# DNAJC8 Uncharacterized protein, Bos taurus [E1BCE0]

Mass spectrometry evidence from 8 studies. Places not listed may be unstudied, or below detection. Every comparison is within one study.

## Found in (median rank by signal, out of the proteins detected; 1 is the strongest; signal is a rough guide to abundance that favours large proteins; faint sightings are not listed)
testis  rank 540 of 4400 (1 study)
MDBK cells (Bos taurus with Caprine alphaherpesvirus 1)  rank 990 of 3100 (1 study)
MDBK cells  rank 1000 of 3100 (1 study)
vitreous humor  rank 670 of 1200 (1 study)
anterior pituitary  rank 1600 of 3800 (1 study)
rumen epithelium  rank 1800 of 3000 (1 study)
submandibular gland  rank 1900 of 3100 (1 study)
kidney  rank 3000 of 5200 (1 study)
arcuate nucleus  rank 2900 of 4300 (1 study)